Mus musculus Poly(rC)-binding protein 1 (Pcbp1) (entries 1 to 288 of 576)

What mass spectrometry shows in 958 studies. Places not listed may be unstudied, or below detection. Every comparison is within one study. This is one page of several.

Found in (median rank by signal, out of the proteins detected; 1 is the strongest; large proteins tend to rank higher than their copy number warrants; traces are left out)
  ML-1 cells [rank 54 of 7000 (1 study)]
  IMG microglial cells [rank 58 of 7700 (2 studies, 46 to 69)]
  hepatoma cells [rank 67 of 8600 (1 study)]
  neocortex [rank 58 of 5100 (1 study)]
  cancer-associated fibroblasts [rank 69 of 5500 (1 study)]
  fetal liver HSPCs [rank 60 of 3800 (1 study)]
  lung adenocarcinoma cells [rank 74 of 5500 (1 study)]
  Ba/F3 cells [rank 74 of 4900 (3 studies, 47 to 130)]
  retinal progenitor cells [rank 74 of 4700 (1 study)]
  mini-oocytes [rank 84 of 6000 (1 study)]
  somites [rank 98 of 7500 (1 study)]
  preCFU-E bone marrow progenitors [rank 77 of 4400 (1 study)]
  preMegE bone marrow progenitors [rank 76 of 4200 (1 study)]
  leukemia stem cells [rank 92 of 6100 (2 studies, 70 to 110)]
  pluripotent stem cells [rank 99 of 7000 (1 study)]
  γδT17 cells [rank 94 of 6100 (1 study)]
  anterior presomitic mesoderm [rank 110 of 7500 (1 study)]
  round spermatids [rank 98 of 6100 (2 studies, 91 to 110)]
  posterior presomitic mesoderm [rank 110 of 7400 (1 study)]
  MutuDC cells [rank 110 of 6400 (1 study)]
  thymus [rank 120 of 7800 (3 studies, 100 to 130)]
  blood progenitor cells [rank 120 of 8300 (1 study)]
  head [rank 110 of 5800 (1 study)]
  blastocyst [rank 96 of 4200 (5 studies, 38 to 160)]
  activated splenocytes [rank 110 of 5000 (1 study)]
  AML12 cells [rank 100 of 4100 (3 studies, 99 to 180)]
  AML cells [rank 120 of 5600 (1 study)]
  intestinal epithelial cells [rank 140 of 7300 (1 study)]
  ovary [rank 140 of 6900 (2 studies, 100 to 180)]
  pelvis [rank 140 of 6100 (1 study)]
  pancreatic beta cells [rank 92 of 2700 (2 studies, 49 to 140)]
  blood basophils [rank 110 of 3700 (1 study)]
  activated T cells [rank 86 of 2300 (1 study)]
  cardiac outflow tract [rank 140 of 6200 (1 study)]
  Hoxb8 progenitor cells [rank 120 of 4800 (1 study)]
  late 1-cell embryo [rank 130 of 5200 (2 studies, 120 to 140)]
  spleen T cells [rank 110 of 3300 (1 study)]
  activated B cells [rank 160 of 7800 (2 studies, 120 to 200)]
  BMA3.1A7 cells [rank 140 of 5500 (1 study)]
  embryonic stem cells [rank 140 of 5000 (25 studies, middle half 92 to 230)]
  bEnd.3 cells [rank 140 of 5300 (2 studies, 120 to 160)]
  RAW264.7 cells [rank 120 of 3800 (6 studies, 69 to 520)]
  bone marrow monocytes [rank 120 of 4100 (1 study)]
  CD8+ T cells [rank 160 of 6500 (15 studies, middle half 94 to 240)]
  CGR8 cells [rank 150 of 6000 (1 study)]
  pancreatic epithelial cells [rank 150 of 5400 (1 study)]
  late 2-cell embryo [rank 150 of 5200 (2 studies, 120 to 180)]
  3T3-L1 adipocytes [rank 110 of 3000 (1 study)]
  CD4+ T cells [rank 160 of 6100 (9 studies, middle half 120 to 170)]
  pancreatic cancer organoids [rank 150 of 5100 (1 study)]
  liver endothelial cells [rank 140 of 4100 (1 study)]
  gastruloids [rank 160 of 5000 (1 study)]
  embryonic cerebral cortex [rank 170 of 6200 (2 studies, 130 to 220)]
  forearm bone [rank 180 of 6400 (1 study)]
  MPC3 cells [rank 110 of 2500 (1 study)]
  RIL-175 cells [rank 99 of 1900 (1 study)]
  muscle stem cells [rank 180 of 5900 (2 studies, 140 to 210)]
  T cells [rank 160 of 5100 (4 studies, 120 to 350)]
  calvaria [rank 160 of 4600 (1 study)]
  spleen [rank 180 of 6100 (13 studies, middle half 160 to 310)]
  spinal cord macrophages [rank 210 of 8400 (1 study)]
  intestinal organoids [rank 160 of 4600 (3 studies, 84 to 200)]
  C2C12 cells [rank 180 of 6100 (2 studies, 130 to 240)]
  Paneth cells (Mus musculus with Salmonella enterica) [rank 160 of 4600 (1 study)]
  MIN6 cells [rank 180 of 5600 (2 studies, 140 to 210)]
  cone photoreceptors [rank 79 of 1100 (1 study)]
  splenic CD4+ T cells [rank 98 of 1700 (1 study)]
  cytotoxic T cells [rank 200 of 6600 (5 studies, 140 to 230)]
  pancreatic cancer cells [rank 200 of 7100 (1 study)]
  Pfa1 embryonic fibroblasts [rank 110 of 1900 (1 study)]
  hematopoietic progenitor cells [rank 200 of 6600 (1 study)]
  NCU10K cells [rank 150 of 3600 (1 study)]
  neural progenitor cells [rank 120 of 2400 (3 studies, 120 to 150)]
  lineage-negative bone marrow cells [rank 160 of 4000 (1 study)]
  mIMCD-3 cells [rank 180 of 5100 (2 studies, 53 to 300)]
  naive CD4+ T cells [rank 150 of 3500 (4 studies, 87 to 260)]
  Paneth cells [rank 170 of 4600 (1 study)]
  neural stem cells [rank 150 of 3600 (4 studies, 11 to 330)]
  mast cells [rank 210 of 6600 (1 study)]
  pancreatic islets [rank 190 of 5500 (7 studies, 69 to 480)]
  bone marrow pro/pre-B cells [rank 170 of 4200 (1 study)]
  monocytic MDSCs [rank 110 of 1900 (1 study)]
  Hepa 1-6 cells [rank 200 of 6100 (2 studies, 150 to 260)]
  BV-2 cells [rank 200 of 6000 (5 studies, 150 to 570)]
  iKras PDAC cells [rank 190 of 5100 (1 study)]
  germinal vesicle oocytes [rank 160 of 3800 (2 studies, 92 to 230)]
  peritoneal exudate cells [rank 180 of 4700 (1 study)]
  CLU177 cells [rank 180 of 4100 (1 study)]
  peritoneal mast cells [rank 190 of 4700 (1 study)]
  E0771 cells [rank 220 of 6000 (1 study)]
  GT1-7 cells [rank 170 of 3700 (1 study)]
  bone marrow stromal cells [rank 79 of 800 (1 study)]
  muscle satellite cells [rank 150 of 2700 (1 study)]
  primary myoblasts [rank 200 of 5000 (2 studies, 140 to 270)]
  spleen B cells [rank 220 of 5900 (2 studies, 140 to 300)]
  J774A.1 cells [rank 160 of 3200 (2 studies, 100 to 230)]
  naive CD8+ T cells [rank 200 of 4700 (2 studies, 120 to 290)]
  glomeruli [rank 300 of 9700 (1 study)]
  stomach [rank 260 of 7700 (3 studies, 150 to 380)]
  skin fibroblasts [rank 220 of 5400 (1 study)]
  testis [rank 210 of 4800 (10 studies, middle half 180 to 270)]
  TtT/GF cells [rank 130 of 2000 (1 study)]
  mammary tumor cells [rank 160 of 2800 (2 studies)]
  embryo [rank 220 of 5400 (2 studies, 100 to 350)]
  renal proximal tubule cells [rank 140 of 2000 (1 study)]
  Neuro-2a cells [rank 220 of 5200 (4 studies, 160 to 290)]
  embryonic fibroblasts [rank 210 of 4700 (25 studies, middle half 190 to 280)]
  KPK cells [rank 190 of 3700 (1 study)]
  natural killer cells [rank 210 of 4600 (2 studies, 160 to 260)]
  fibroblasts [rank 250 of 6400 (2 studies, 150 to 350)]
  MEF cells [rank 220 of 5100 (1 study)]
  induced regulatory T cells [rank 200 of 3800 (1 study)]
  cochlea [rank 120 of 1300 (1 study)]
  bone marrow [rank 170 of 2600 (5 studies, 51 to 210)]
  rod photoreceptors [rank 110 of 1100 (1 study)]
  pancreas [rank 230 of 4800 (4 studies, 220 to 300)]
  marginal zone B cells [rank 230 of 4900 (1 study)]
  tail tendon [rank 160 of 2300 (1 study)]
  splenic marginal zone B cells [rank 230 of 4900 (1 study)]
  microglia [rank 250 of 5600 (10 studies, middle half 190 to 300)]
  forepaw [rank 200 of 3500 (1 study)]
  full-grown oocytes [rank 190 of 3200 (2 studies, 170 to 210)]
  spinal cord neural stem cells [rank 250 of 5400 (1 study)]
  bone marrow neutrophils [rank 210 of 3700 (4 studies, 160 to 250)]
  activated CD4+ T cells [rank 230 of 4600 (2 studies, 140 to 330)]
  pre-B cells [rank 190 of 3000 (2 studies, 110 to 260)]
  RAW264.7 cells (Mus musculus with Streptococcus suis) [rank 190 of 2800 (1 study)]
  cortical neurons (Mus musculus with West Nile virus) [rank 250 of 4800 (1 study)]
  olfactory bulb [rank 220 of 3600 (3 studies, 210 to 450)]
  MII oocytes [rank 220 of 3800 (4 studies, 81 to 260)]
  LLC cells [rank 270 of 5500 (1 study)]
  B16 cells [rank 270 of 5600 (1 study)]
  hematopoietic stem cells [rank 140 of 1500 (3 studies, 120 to 280)]
  calvarial osteoblasts [rank 250 of 4800 (1 study)]
  Pfa1 cells [rank 230 of 4100 (1 study)]
  cecum [rank 240 of 4200 (1 study)]
  frontal cortex [rank 240 of 4200 (3 studies, 210 to 570)]
  femur [rank 230 of 3700 (2 studies, 170 to 280)]
  CT26 cells [rank 170 of 2100 (1 study)]
  primary hepatocytes [rank 260 of 4900 (2 studies, 190 to 330)]
  large intestine [rank 320 of 7300 (1 study)]
  T-cell blasts [rank 250 of 4100 (1 study)]
  B cells [rank 300 of 6000 (3 studies, 72 to 590)]
  macrophages [rank 280 of 5500 (2 studies, 260 to 310)]
  astrocytes [rank 320 of 6800 (2 studies, 140 to 500)]
  lymph node T cells [rank 320 of 7000 (1 study)]
  bone marrow-derived macrophages [rank 230 of 3600 (13 studies, middle half 170 to 330)]
  NIH-3T3 cells [rank 260 of 4600 (8 studies, middle half 220 to 300)]
  Th2 cells [rank 330 of 7200 (2 studies, 240 to 420)]
  gonadal white adipocytes [rank 340 of 7600 (1 study)]
  dentate gyrus granule cell layer [rank 240 of 3700 (1 study)]
  colon [rank 230 of 3300 (12 studies, middle half 200 to 270)]
  C2C12 myotubes [rank 240 of 3700 (4 studies, 120 to 680)]
  peritoneal macrophages [rank 330 of 6800 (1 study)]
  osteoclasts [rank 240 of 3400 (1 study)]
  hippocampal graft (Homo sapiens with Mus musculus) [rank 360 of 7600 (1 study)]
  splenic red pulp macrophages [rank 330 of 6400 (1 study)]
  podocytes [rank 300 of 5500 (2 studies, 240 to 370)]
  back skin [rank 250 of 3600 (1 study)]
  cultured microglia [rank 340 of 7000 (1 study)]
  hippocampal neurons [rank 350 of 7300 (2 studies, 250 to 460)]
  retina [rank 250 of 3800 (14 studies, middle half 180 to 320)]
  colon (Mus musculus with Citrobacter rodentium) [rank 280 of 4700 (1 study)]
  glomerular endothelial cells [rank 270 of 4000 (1 study)]
  blood myeloid cells [rank 330 of 6000 (1 study)]
  gastric epithelial cells [rank 280 of 4400 (1 study)]
  glomerulus [rank 280 of 4200 (5 studies, 120 to 560)]
  oocytes [rank 230 of 2800 (6 studies, 92 to 400)]
  hepatocellular carcinoma tumor [rank 140 of 1100 (1 study)]
  Hoxb8-derived neutrophils [rank 270 of 3900 (1 study)]
  prostate [rank 240 of 3100 (2 studies, 220 to 260)]
  colon secretory progenitor cells [rank 150 of 1100 (1 study)]
  sublingual gland [rank 270 of 3900 (1 study)]
  immortalized bone marrow-derived macrophages [rank 290 of 4400 (5 studies, 71 to 420)]
  KP-1 cells [rank 270 of 3600 (1 study)]
  lung neutrophils [rank 280 of 4000 (2 studies, 170 to 400)]
  neuroblastoma tumor [rank 410 of 8200 (2 studies, 200 to 610)]
  cortical GFP-negative cells [rank 280 of 3900 (2 studies)]
  granulosa cells [rank 260 of 3200 (1 study)]
  circle of Willis [rank 290 of 4000 (1 study)]
  cortical thymic epithelial cells [rank 250 of 2900 (1 study)]
  immortalized macrophages [rank 270 of 3400 (2 studies, 210 to 320)]
  bone marrow-derived macrophages (Mus musculus with Mycobacterium avium) [rank 210 of 2100 (1 study)]
  subcutaneous white adipose tissue [rank 360 of 6100 (3 studies, 270 to 420)]
  cortical neurons [rank 330 of 4900 (9 studies, middle half 260 to 550)]
  peripheral nerve [rank 260 of 2900 (1 study)]
  embryo head [rank 410 of 7400 (1 study)]
  LSK hematopoietic stem and progenitor cells [rank 190 of 1500 (1 study)]
  intestine [rank 380 of 6000 (4 studies, 160 to 1000)]
  gonadal adipose tissue [rank 390 of 6400 (1 study)]
  lung [rank 340 of 5000 (21 studies, middle half 240 to 480)]
  colon epithelial cells [rank 340 of 4700 (5 studies, 270 to 1100)]
  morula [rank 240 of 2400 (4 studies, 150 to 260)]
  left atrium [rank 360 of 5300 (2 studies, 340 to 370)]
  right atrium [rank 370 of 5500 (2 studies, 320 to 420)]
  kidney medullary cells [rank 320 of 4200 (1 study)]
  thoracic aorta [rank 440 of 7900 (1 study)]
  Y1 cells [rank 290 of 3400 (1 study)]
  jejunum [rank 340 of 4500 (4 studies, 180 to 2100)]
  spermatocytes [rank 420 of 7000 (1 study)]
  tenocytes [rank 400 of 6200 (1 study)]
  1-cell embryo [rank 230 of 2000 (2 studies, 200 to 250)]
  reprogrammed hepatocytes [rank 320 of 3800 (1 study)]
  bone marrow-derived dendritic cells [rank 280 of 2900 (2 studies, 160 to 400)]
  liver-recruited macrophages [rank 360 of 4600 (1 study)]
  proximal colon [rank 410 of 5900 (1 study)]
  Hoxb8-derived macrophages [rank 380 of 5100 (2 studies, 240 to 510)]
  LM3 cells [rank 400 of 5800 (1 study)]
  8-cell embryo [rank 230 of 1900 (4 studies, 180 to 310)]
  embryonic heart ventricle [rank 120 of 500 (1 study)]
  colon tuft cells [rank 150 of 830 (1 study)]
  paw skin [rank 440 of 6900 (2 studies, 410 to 480)]
  cortical cultures [rank 280 of 2700 (2 studies, 130 to 420)]
  lymph node fibroblastic reticular cells [rank 280 of 2800 (1 study)]
  forebrain excitatory neurons [rank 370 of 4700 (1 study)]
  distal colon [rank 420 of 6000 (1 study)]
  brainstem [rank 390 of 5000 (2 studies, 300 to 480)]
  colon crypt stem cells [rank 220 of 1600 (1 study)]
  2-cell embryo [rank 240 of 1800 (2 studies, 210 to 260)]
  cerebellum [rank 340 of 3600 (11 studies, middle half 270 to 400)]
  submandibular gland [rank 350 of 3900 (1 study)]
  spinal cord [rank 320 of 3300 (6 studies, 250 to 520)]
  corpus callosum [rank 400 of 5100 (2 studies, 250 to 560)]
  lung tumor [rank 400 of 5000 (2 studies, 190 to 610)]
  EpH4 cells [rank 240 of 1800 (1 study)]
  nucleus pulposus [rank 370 of 4300 (1 study)]
  MC3T3 cells [rank 120 of 480 (1 study)]
  4-cell embryo [rank 240 of 1700 (4 studies, 180 to 300)]
  lens fiber cells [rank 280 of 2300 (1 study)]
  colon absorptive progenitor cells [rank 240 of 1600 (1 study)]
  intestinal dendritic cells [rank 140 of 580 (1 study)]
  small intestine epithelium [rank 390 of 4200 (2 studies, 250 to 530)]
  small cell lung cancer cells [rank 450 of 5700 (1 study)]
  alveolar type 2 cells [rank 370 of 3700 (1 study)]
  lung fibroblasts [rank 520 of 7100 (1 study)]
  bronchoalveolar lavage fluid [rank 270 of 1900 (2 studies, 210 to 320)]
  sciatic nerve [rank 450 of 5500 (6 studies, 320 to 510)]
  right ventricle [rank 430 of 4800 (4 studies, 380 to 840)]
  thalamus [rank 450 of 5200 (2 studies, 440 to 450)]
  small mesenteric artery [rank 200 of 1100 (1 study)]
  mesangial cells [rank 370 of 3500 (1 study)]
  colonic mucus [rank 240 of 1500 (1 study)]
  lacrimal gland [rank 240 of 1500 (1 study)]
  ear dermis [rank 280 of 2000 (1 study)]
  cortico-hippocampal neurons [rank 390 of 3800 (1 study)]
  hepatocytes [rank 400 of 3900 (5 studies, 330 to 1300)]
  pulmonary artery smooth muscle cells [rank 300 of 2200 (1 study)]
  left ventricle [rank 440 of 4700 (6 studies, 370 to 890)]
  brain endothelial cells [rank 360 of 3100 (7 studies, 230 to 480)]
  hippocampal CA pyramidal cell layer [rank 400 of 3800 (1 study)]
  colon enterocytes [rank 250 of 1500 (1 study)]
  subcutaneous adipose tissue [rank 520 of 6200 (2 studies, 380 to 660)]
  muscle-tendon junction [rank 380 of 3400 (1 study)]
  striatum [rank 460 of 4700 (11 studies, middle half 370 to 500)]
  metaphase II oocytes [rank 270 of 1600 (1 study)]
  liver sinusoidal endothelial cells [rank 560 of 6500 (1 study)]
  pericytes [rank 500 of 5000 (1 study)]
  saliva [rank 370 of 2700 (1 study)]
  lens [rank 390 of 3100 (2 studies, 360 to 420)]
  C2C12 myoblasts [rank 300 of 1700 (1 study)]
  midbrain [rank 510 of 5100 (1 study)]
  hypothalamus [rank 450 of 3900 (9 studies, middle half 380 to 630)]
  hippocampus [rank 460 of 4100 (47 studies, middle half 360 to 650)]
  liver [rank 480 of 4400 (96 studies, middle half 340 to 680)]
  skin [rank 370 of 2600 (4 studies, 210 to 490)]
  lung tumor-derived cells [rank 310 of 1800 (1 study)]
  kidney [rank 500 of 4600 (29 studies, middle half 420 to 710)]
  aortic root [rank 370 of 2400 (1 study)]
  spermatogonia [rank 580 of 5900 (2 studies, 330 to 820)]
  N9 microglia [rank 610 of 6300 (1 study)]
  periodontal ligament [rank 170 of 500 (1 study)]
  cornea (Mus musculus with Homo sapiens) [rank 230 of 830 (1 study)]
  bone marrow inflammatory monocytes [rank 640 of 6700 (1 study)]
  visceral adipose tissue [rank 630 of 6300 (2 studies, 540 to 730)]
  MH22a cells [rank 640 of 6300 (1 study)]
  small intestine [rank 620 of 6000 (2 studies, 320 to 920)]
  type II pneumocytes [rank 320 of 1600 (1 study)]
  cortical cultures (Mus musculus with Human alphaherpesvirus 1) [rank 520 of 4100 (1 study)]
  alveolar macrophages [rank 520 of 4000 (1 study)]
  tear fluid [rank 300 of 1300 (2 studies, 240 to 350)]
  dentate gyrus [rank 510 of 3800 (2 studies, 370 to 640)]
  brain [rank 550 of 4400 (45 studies, middle half 400 to 770)]
  cardiac endothelial cells [rank 380 of 2100 (1 study)]
  cornea [rank 260 of 1000 (2 studies, 210 to 320)]
  oocytes and preimplantation embryos [rank 430 of 2600 (1 study)]
  primary neurons [rank 600 of 5000 (2 studies, 310 to 880)]
  back skin dermis [rank 360 of 1900 (1 study)]
  nucleus accumbens [rank 350 of 1700 (4 studies, 270 to 440)]